# TG 18:1_18:2_20:3

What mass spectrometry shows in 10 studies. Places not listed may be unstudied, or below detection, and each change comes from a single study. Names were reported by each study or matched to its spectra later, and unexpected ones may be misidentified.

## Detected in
- blood plasma (Homo sapiens)	2 studies
- dedifferentiated liposarcoma cells (Homo sapiens)	1 study
- liver (Homo sapiens)	1 study
- bone (Homo sapiens)	1 study
- blood (Homo sapiens)	1 study
- white adipose tissue (Homo sapiens)	1 study
- adrenal gland (Mus musculus)	1 study
- ear skin (Mus musculus)	1 study
- pancreatic tumor cancer cells (Mus musculus)	1 study
- blood plasma (Rattus norvegicus)	1 study

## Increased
- blood plasma of adult human donors | diabetic kidney disease vs healthy control | 1.7x (n=15)

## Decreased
- ear skin of mice at 8 weeks of age | Spade vs wild type at 8 weeks | 1.5x (n=4)
- ear skin of mice at 10 weeks of age | Spade vs wild type at 10 weeks | 3.4x (n=3)